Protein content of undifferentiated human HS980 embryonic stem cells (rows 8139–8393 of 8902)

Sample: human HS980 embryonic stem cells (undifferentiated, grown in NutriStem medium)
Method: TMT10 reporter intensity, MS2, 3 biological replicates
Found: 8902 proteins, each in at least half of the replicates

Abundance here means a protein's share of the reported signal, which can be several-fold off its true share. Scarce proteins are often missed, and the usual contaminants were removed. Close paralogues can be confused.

8139. Homeobox-containing protein 1 (HMBOX1) | 3.7 ppm
8140. Inositol hexakisphosphate kinase 2 (IP6K2) | 3.7 ppm
8141. Cell adhesion molecule 3 (CADM3) | 3.7 ppm
8142. Sesquipedalian-2 (PHETA2) | 3.7 ppm
8143. Protein phosphatase 1 regulatory subunit 15B (PPP1R15B) | 3.7 ppm
8144. NAD-dependent protein deacylase sirtuin-6 (SIRT6) | 3.7 ppm
8145. DNA-binding protein inhibitor ID-3 (ID3) | 3.7 ppm
8146. Dual specificity mitogen-activated protein kinase kinase 5 (MAP2K5) | 3.7 ppm
8147. Amphiphysin (AMPH) | 3.7 ppm
8148. Rab-3A-interacting protein (RAB3IP) | 3.7 ppm
8149. Sushi repeat-containing protein SRPX (SRPX) | 3.7 ppm
8150. Enhancer of polycomb homolog 1 (EPC1) | 3.7 ppm
8151. Matrix metalloproteinase-9 (MMP9) | 3.7 ppm
8152. Transmembrane protein 208 (TMEM208) | 3.7 ppm
8153. Actin filament-associated protein 1-like 1 (AFAP1L1) | 3.6 ppm
8154. BTB/POZ domain-containing protein KCTD20 (KCTD20) | 3.6 ppm
8155. Centrosomal protein of 152 kDa (CEP152) | 3.6 ppm
8156. F-box only protein 46 (FBXO46) | 3.6 ppm
8157. Structure-specific endonuclease subunit MUS81 (MUS81) | 3.6 ppm
8158. Zinc finger protein 48 (ZNF48) | 3.6 ppm
8159. TSC22 domain family protein 3 (TSC22D3) | 3.6 ppm
8160. Heat shock factor protein 2 (HSF2) | 3.6 ppm
8161. Spermatogenesis-associated protein 13 (SPATA13) | 3.5 ppm
8162. Pyridine nucleotide-disulfide oxidoreductase domain-containing protein 1 (PYROXD1) | 3.5 ppm
8163. WD repeat domain-containing protein 83 (WDR83) | 3.5 ppm
8164. Transmembrane protein 39A (TMEM39A) | 3.5 ppm
8165. Fanconi anemia group E protein (FANCE) | 3.5 ppm
8166. Poly(A) RNA polymerase GLD2 (TENT2) | 3.5 ppm
8167. Rho GTPase-activating protein 44 (ARHGAP44) | 3.5 ppm
8168. Adipocyte enhancer-binding protein 1 (AEBP1) | 3.5 ppm
8169. GPI-N-acetylgalactosamine transferase PGAP4 (PGAP4) | 3.5 ppm
8170. Ras-related protein Rab-33B (RAB33B) | 3.5 ppm
8171. CDP-diacylglycerol--glycerol-3-phosphate 3-phosphatidyltransferase, mitochondrial (PGS1) | 3.5 ppm
8172. Glypican-2 (GPC2) | 3.5 ppm
8173. EF-hand calcium-binding domain-containing protein 7 (EFCAB7) | 3.5 ppm
8174. Homeobox protein DLX-3 (DLX3) | 3.5 ppm
8175. Phospholipid-transporting ATPase ID (ATP8B2) | 3.5 ppm
8176. Solute carrier family 35 member C2 (SLC35C2) | 3.5 ppm
8177. Zinc finger and BTB domain-containing protein 12 (ZBTB12) | 3.5 ppm
8178. Zinc finger protein 775 (ZNF775) | 3.5 ppm
8179. Fructose-1,6-bisphosphatase 1 (FBP1) | 3.5 ppm
8180. PACRG-like protein (PACRGL) | 3.5 ppm
8181. Protein spire homolog 1 (SPIRE1) | 3.5 ppm
8182. RNA-binding protein Nova-1 (NOVA1) | 3.5 ppm
8183. Reticulophagy regulator 2 (RETREG2) | 3.5 ppm
8184. Glycoprotein integral membrane protein 1 (GINM1) | 3.4 ppm
8185. Sterile alpha motif domain-containing protein 9-like (SAMD9L) | 3.4 ppm
8186. Tumor suppressor candidate gene 1 protein (TUSC1) | 3.4 ppm
8187. Transcription factor Dp-2 (TFDP2) | 3.4 ppm
8188. Thrombospondin-3 (THBS3) | 3.4 ppm
8189. Centrosomal protein of 85 kDa-like (CEP85L) | 3.4 ppm
8190. DnaJ homolog subfamily C member 24 (DNAJC24) | 3.4 ppm
8191. Phosphopantothenoylcysteine decarboxylase (PPCDC) | 3.4 ppm
8192. Caspase recruitment domain-containing protein 8 (CARD8) | 3.4 ppm
8193. Glycophorin-C (GYPC) | 3.4 ppm
8194. E3 ubiquitin-protein ligase HECW1 (HECW1) | 3.4 ppm
8195. RalBP1-associated Eps domain-containing protein 2 (REPS2) | 3.4 ppm
8196. Gamma-glutamylaminecyclotransferase (GGACT) | 3.4 ppm
8197. Breast carcinoma-amplified sequence 4 (BCAS4) | 3.4 ppm
8198. Mitotic-spindle organizing protein 1 (MZT1) | 3.4 ppm
8199. Tapasin (TAPBP) | 3.4 ppm
8200. Thyrotropin-releasing hormone-degrading ectoenzyme (TRHDE) | 3.4 ppm
8201. Pre-mRNA-processing factor 40 homolog B (PRPF40B) | 3.4 ppm
8202. Protein fem-1 homolog C (FEM1C) | 3.4 ppm
8203. Cysteine-rich hydrophobic domain-containing protein 2 (CHIC2) | 3.4 ppm
8204. RCC1 and BTB domain-containing protein 2 (RCBTB2) | 3.4 ppm
8205. Kelch domain-containing protein 2 (KLHDC2) | 3.4 ppm
8206. Mitochondrial assembly of ribosomal large subunit protein 1 (MALSU1) | 3.4 ppm
8207. Peroxisomal acyl-coenzyme A oxidase 2 (ACOX2) | 3.4 ppm
8208. Forkhead box protein N3 (FOXN3) | 3.4 ppm
8209. Zinc finger protein 362 (ZNF362) | 3.4 ppm
8210. Protein LTO1 homolog (LTO1) | 3.4 ppm
8211. Shiftless antiviral inhibitor of ribosomal frameshifting protein (SHFL) | 3.4 ppm
8212. ADP-ribosylation factor-like protein 10 (ARL10) | 3.4 ppm
8213. Protein FAM168A (FAM168A) | 3.4 ppm
8214. E3 ubiquitin-protein ligase RNF167 (RNF167) | 3.4 ppm
8215. Axin-1 (AXIN1) | 3.3 ppm
8216. Protein LBH (LBH) | 3.3 ppm
8217. Swi5-dependent recombination DNA repair protein 1 homolog (SFR1) | 3.3 ppm
8218. X-linked retinitis pigmentosa GTPase regulator (RPGR) | 3.3 ppm
8219. DNA repair protein complementing XP-A cells (XPA) | 3.3 ppm
8220. Leucine-rich repeat-containing protein 45 (LRRC45) | 3.3 ppm
8221. Methionine aminopeptidase 1D, mitochondrial (METAP1D) | 3.3 ppm
8222. SMC5-SMC6 complex localization factor protein 2 (SLF2) | 3.3 ppm
8223. Protocadherin Fat 3 (FAT3) | 3.3 ppm
8224. Adhesion G-protein coupled receptor G1 (ADGRG1) | 3.3 ppm
8225. Angiopoietin-1 (ANGPT1) | 3.3 ppm
8226. Protocadherin gamma-B4 (PCDHGB4) | 3.3 ppm
8227. Golgi apparatus membrane protein TVP23 homolog B (TVP23B/TVP23C) | 3.3 ppm
8228. Coiled-coil domain-containing protein 125 (CCDC125) | 3.3 ppm
8229. F-BAR and double SH3 domains protein 2 (FCHSD2) | 3.3 ppm
8230. C-type lectin domain family 11 member A (CLEC11A) | 3.3 ppm
8231. Inositol polyphosphate 1-phosphatase (INPP1) | 3.3 ppm
8232. Kelch-like protein 12 (KLHL12) | 3.3 ppm
8233. Transcriptional adapter 2-beta (TADA2B) | 3.3 ppm
8234. Zinc finger protein 664 (ZNF664) | 3.3 ppm
8235. Homeobox protein OTX2 (OTX2) | 3.3 ppm
8236. N-acetyltransferase ESCO1 (ESCO1) | 3.3 ppm
8237. R3H domain-containing protein 2 (R3HDM2) | 3.3 ppm
8238. Transmembrane protein 127 (TMEM127) | 3.3 ppm
8239. Nck-associated protein 5-like (NCKAP5L) | 3.3 ppm
8240. Ribosomal protein S6 kinase alpha-2 (RPS6KA2) | 3.3 ppm
8241. F-box/LRR-repeat protein 7 (FBXL7) | 3.3 ppm
8242. Zinc transporter ZIP1 (SLC39A1) | 3.2 ppm
8243. A disintegrin and metalloproteinase with thrombospondin motifs 2 (ADAMTS2) | 3.2 ppm
8244. Cx9C motif-containing protein 4 (CMC4) | 3.2 ppm
8245. N6-Methyl-AMP deaminase (MAPDA) | 3.2 ppm
8246. Host cell factor 2 (HCFC2) | 3.2 ppm
8247. X antigen family member 2 (XAGE2) | 3.2 ppm
8248. Beta-chimaerin (CHN2) | 3.2 ppm
8249. Trimethyllysine dioxygenase, mitochondrial (TMLHE) | 3.2 ppm
8250. tRNA pseudouridine synthase-like 1 (PUSL1) | 3.2 ppm
8251. IgG receptor FcRn large subunit p51 (FCGRT) | 3.2 ppm
8252. Sushi domain-containing protein 5 (SUSD5) | 3.2 ppm
8253. Reticulon (RTN4) | 3.2 ppm
8254. PR domain zinc finger protein 5 (PRDM5) | 3.2 ppm
8255. CBY1-interacting BAR domain-containing protein 1 (CIBAR1) | 3.2 ppm
8256. Angiogenic factor with G patch and FHA domains 1 (AGGF1) | 3.2 ppm
8257. 5-cytosine rRNA methyltransferase NSUN4 (NSUN4) | 3.2 ppm
8258. Zinc finger protein 335 (ZNF335) | 3.2 ppm
8259. Fermitin family homolog 3 (FERMT3) | 3.2 ppm
8260. Aryl hydrocarbon receptor (AHR) | 3.2 ppm
8261. CKLF-like MARVEL transmembrane domain-containing protein 3 (CMTM3) | 3.2 ppm
8262. Hyaluronan and proteoglycan link protein 3 (HAPLN3) | 3.2 ppm
8263. Mitochondrial adenyl nucleotide antiporter SLC25A25 (SLC25A25) | 3.2 ppm
8264. AP-5 complex subunit sigma-1 (AP5S1) | 3.1 ppm
8265. Voltage-gated hydrogen channel 1 (HVCN1) | 3.1 ppm
8266. Transforming growth factor beta-1 proprotein (TGFB1) | 3.1 ppm
8267. Ankyrin repeat domain-containing protein 63 (ANKRD63) | 3.1 ppm
8268. Regulator of G-protein signaling 19 (RGS19) | 3.1 ppm
8269. Small G protein signaling modulator 3 (SGSM3) | 3.1 ppm
8270. Pleckstrin homology domain-containing family B member 2 (PLEKHB2) | 3.1 ppm
8271. Collagen alpha-1(XXII) chain (COL22A1) | 3.1 ppm
8272. Eukaryotic translation initiation factor 5A-2 (EIF5A2) | 3.1 ppm
8273. Transcription elongation factor A protein 2 (TCEA2) | 3.1 ppm
8274. RUS family member 1 (RUSF1) | 3.1 ppm
8275. Zinc finger protein 703 (ZNF703) | 3.1 ppm
8276. Differentially expressed in FDCP 8 homolog (DEF8) | 3.1 ppm
8277. E3 ubiquitin-protein ligase rififylin (RFFL) | 3.1 ppm
8278. Protein N-terminal glutamine amidohydrolase (NTAQ1) | 3.1 ppm
8279. UPF0547 protein C16orf87 (C16orf87) | 3.1 ppm
8280. SPARC-related modular calcium-binding protein 1 (SMOC1) | 3.1 ppm
8281. Nephrocystin-4 (NPHP4) | 3.1 ppm
8282. Uncharacterized protein C1orf226 (C1orf226) | 3 ppm
8283. Zinc finger protein 174 (ZNF174) | 3 ppm
8284. Angiopoietin-related protein 2 (ANGPTL2) | 3 ppm
8285. Serine/arginine-rich splicing factor 8 (SRSF8) | 3 ppm
8286. Protein EFR3 homolog B (EFR3B) | 3 ppm
8287. Macrophage colony-stimulating factor 1 (CSF1) | 3 ppm
8288. Beta-1,4-glucuronyltransferase 1 (B4GAT1) | 3 ppm
8289. Protein FAM221A (FAM221A) | 3 ppm
8290. BTB/POZ domain-containing protein KCTD18 (KCTD18) | 3 ppm
8291. F-box/WD repeat-containing protein 8 (FBXW8) | 3 ppm
8292. Neuronal cell adhesion molecule (NRCAM) | 3 ppm
8293. Spermatogenesis-associated protein 33 (SPATA33) | 3 ppm
8294. Glutathione S-transferase Mu 4 (GSTM4) | 3 ppm
8295. Early estrogen-induced gene 1 protein (EEIG1) | 3 ppm
8296. Alpha-mannosidase 2C1 (MAN2C1) | 3 ppm
8297. Rho guanine nucleotide exchange factor 19 (ARHGEF19) | 3 ppm
8298. Potassium channel subfamily K member 5 (KCNK5) | 3 ppm
8299. Calcium homeostasis modulator protein 5 (CALHM5) | 3 ppm
8300. E3 ubiquitin-protein ligase HECW2 (HECW2) | 3 ppm
8301. SNF-related serine/threonine-protein kinase (SNRK) | 3 ppm
8302. Endoplasmic reticulum membrane sensor NFE2L1 (NFE2L1) | 2.9 ppm
8303. Auxilin (DNAJC6) | 2.9 ppm
8304. Deoxyribonuclease TATDN3 (TATDN3) | 2.9 ppm
8305. Zinc finger MYND domain-containing protein 11 (ZMYND11) | 2.9 ppm
8306. Probable ATP-dependent RNA helicase DDX43 (DDX43) | 2.9 ppm
8307. Myb-related protein B (MYBL2) | 2.9 ppm
8308. Voltage-dependent calcium channel beta subunit-associated regulatory protein (CBARP) | 2.9 ppm
8309. Retinoic acid receptor gamma (RARG) | 2.9 ppm
8310. B-cell CLL/lymphoma 7 protein family member B (BCL7B) | 2.9 ppm
8311. GDNF-inducible zinc finger protein 1 (GZF1) | 2.9 ppm
8312. Zinc finger and BTB domain-containing protein 8A (ZBTB8A) | 2.9 ppm
8313. Zinc finger and BTB domain-containing protein 1 (ZBTB1) | 2.9 ppm
8314. Leucine-rich repeats and immunoglobulin-like domains protein 1 (LRIG1) | 2.9 ppm
8315. Ankyrin repeat domain-containing protein 46 (ANKRD46) | 2.9 ppm
8316. 3-hydroxyanthranilate 3,4-dioxygenase (HAAO) | 2.9 ppm
8317. Amyloid-beta A4 precursor protein-binding family A member 2 (APBA2) | 2.9 ppm
8318. Protein BANP (BANP) | 2.9 ppm
8319. Creatine kinase M-type (CKM) | 2.9 ppm
8320. Cationic amino acid transporter 4 (SLC7A4) | 2.9 ppm
8321. Uncharacterized protein NKAPD1 (NKAPD1) | 2.9 ppm
8322. Palmitoyltransferase ZDHHC2 (ZDHHC2) | 2.9 ppm
8323. Ribonuclease P protein subunit p25 (RPP25) | 2.9 ppm
8324. Monoacylglycerol lipase ABHD2 (ABHD2) | 2.9 ppm
8325. Zinc finger protein 8 (ZNF8) | 2.9 ppm
8326. Cyclin-I (CCNI) | 2.9 ppm
8327. E3 ubiquitin-protein ligase pellino homolog 2 (PELI2) | 2.8 ppm
8328. Carbohydrate deacetylase (YDJC) | 2.8 ppm
8329. Cyclin-dependent kinase 14 (CDK14) | 2.8 ppm
8330. Sarcoplasmic/endoplasmic reticulum calcium ATPase 1 (ATP2A1) | 2.8 ppm
8331. Vacuolar protein sorting-associated protein 54 (VPS54) | 2.8 ppm
8332. Glycerol-3-phosphate acyltransferase 3 (GPAT3) | 2.8 ppm
8333. Serine/threonine-protein kinase haspin (HASPIN) | 2.8 ppm
8334. PDZ domain-containing protein 2 (PDZD2) | 2.8 ppm
8335. 1-phosphatidylinositol 4,5-bisphosphate phosphodiesterase beta-1 (PLCB1) | 2.8 ppm
8336. Cytosolic phospholipase A2 (PLA2G4A) | 2.8 ppm
8337. Membrane progestin receptor alpha (PAQR7) | 2.8 ppm
8338. Ankyrin repeat domain-containing protein 39 (ANKRD39) | 2.8 ppm
8339. Single-strand DNA endonuclease ASTE1 (ASTE1) | 2.8 ppm
8340. TATA box-binding protein-associated factor RNA polymerase I subunit A (TAF1A) | 2.8 ppm
8341. Dolichol kinase (DOLK) | 2.8 ppm
8342. Cysteine-rich secretory protein LCCL domain-containing 1 (CRISPLD1) | 2.8 ppm
8343. BTB/POZ domain-containing protein 8 (BTBD8) | 2.8 ppm
8344. Stearoyl-CoA desaturase 5 (SCD5) | 2.8 ppm
8345. VPS10 domain-containing receptor SorCS2 (SORCS2) | 2.8 ppm
8346. Carbohydrate sulfotransferase 12 (CHST12) | 2.8 ppm
8347. Tumor necrosis factor receptor superfamily member 1B (TNFRSF1B) | 2.8 ppm
8348. Kelch-like protein 21 (KLHL21) | 2.7 ppm
8349. Malignant T-cell-amplified sequence 2 (MCTS2) | 2.7 ppm
8350. tRNA pseudouridine synthase Pus10 (PUS10) | 2.7 ppm
8351. Semaphorin-3C (SEMA3C) | 2.7 ppm
8352. GPI alpha-1,4-mannosyltransferase I, stabilizing subunit (PIGX) | 2.7 ppm
8353. Presenilin-2 (PSEN2) | 2.7 ppm
8354. Selenoprotein K (SELENOK) | 2.7 ppm
8355. Battenin (CLN3) | 2.7 ppm
8356. Death domain-containing protein CRADD (CRADD) | 2.7 ppm
8357. Treslin (TICRR) | 2.7 ppm
8358. Regulating synaptic membrane exocytosis 2 (RIMS2) | 2.7 ppm
8359. Golgi reassembly-stacking protein 1 (GORASP1) | 2.7 ppm
8360. Sperm-associated antigen 1 (SPAG1) | 2.7 ppm
8361. Kallikrein-6 (KLK6) | 2.7 ppm
8362. Sorting nexin-21 (SNX21) | 2.7 ppm
8363. Nicotinamide riboside kinase 1 (NMRK1) | 2.7 ppm
8364. Sodium-independent sulfate anion transporter (SLC26A11) | 2.7 ppm
8365. Polypeptide N-acetylgalactosaminyltransferase 4 (GALNT4) | 2.7 ppm
8366. Chondroitin sulfate N-acetylgalactosaminyltransferase 2 (CSGALNACT2) | 2.7 ppm
8367. G-protein-signaling modulator 2 (GPSM2) | 2.7 ppm
8368. FH1/FH2 domain-containing protein 3 (FHOD3) | 2.7 ppm
8369. SH2 domain-containing protein 5 (SH2D5) | 2.7 ppm
8370. Zinc finger CCCH domain-containing protein 10 (ZC3H10) | 2.7 ppm
8371. C-myc promoter-binding protein (DENND4A) | 2.7 ppm
8372. Polycomb group RING finger protein 2 (PCGF2) | 2.6 ppm
8373. Serine/threonine-protein kinase 17A (STK17A) | 2.6 ppm
8374. Specifically androgen-regulated gene protein (SARG) | 2.6 ppm
8375. BTB/POZ domain-containing protein 17 (BTBD17) | 2.6 ppm
8376. Phospholysine phosphohistidine inorganic pyrophosphate phosphatase (LHPP) | 2.6 ppm
8377. Tumor necrosis factor receptor superfamily member 10A (TNFRSF10A) | 2.6 ppm
8378. Protein FAM171A2 (FAM171A2) | 2.6 ppm
8379. LETM1 domain-containing protein 1 (LETMD1) | 2.6 ppm
8380. Arpin (ARPIN) | 2.6 ppm
8381. DNA-binding protein inhibitor ID-4 (ID4) | 2.6 ppm
8382. Matrilin-3 (MATN3) | 2.6 ppm
8383. Discoidin, CUB and LCCL domain-containing protein 1 (DCBLD1) | 2.6 ppm
8384. Dihydropyrimidine dehydrogenase [NADP(+)] (DPYD) | 2.6 ppm
8385. Long-chain fatty acid transport protein 2 (SLC27A2) | 2.6 ppm
8386. Beta-1,3-galactosyl-O-glycosyl-glycoprotein beta-1,6-N-acetylglucosaminyltransferase (GCNT1) | 2.6 ppm
8387. Collagen alpha-6(IV) chain (COL4A6) | 2.6 ppm
8388. Polyadenylate-binding protein 4-like (PABPC4L) | 2.6 ppm
8389. Mitochondrial fission regulator 1-like (MTFR1L) | 2.6 ppm
8390. Tectonic-2 (TCTN2) | 2.6 ppm
8391. Zinc finger E-box-binding homeobox 1 (ZEB1) | 2.6 ppm
8392. Polypeptide N-acetylgalactosaminyltransferase 12 (GALNT12) | 2.6 ppm
8393. Coiled-coil domain-containing protein 32 (CCDC32) | 2.6 ppm